Caenorhabditis elegans C26G2.2 (Hyphal_reg_CWP domain-containing protein)

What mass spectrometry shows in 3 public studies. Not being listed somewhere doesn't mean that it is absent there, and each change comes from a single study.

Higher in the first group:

* insoluble protein aggregates from Caenorhabditis elegans; day 6 vs day 0, wild type: quantified only in wt D6 (n=3)
* whole adult Caenorhabditis elegans worms fed E. coli HT115; tif-1A RNAi vs control RNAi at adult day 12: 1.5x (n=5)
* whole adult Caenorhabditis elegans worms fed E. coli HT115; adult day 12 vs adult day 2, both control RNAi: 1.7x (n=5)

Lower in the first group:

* whole adult C. elegans worms; day 5 vs day 1 of adulthood, wild type: 2.4x (n=4)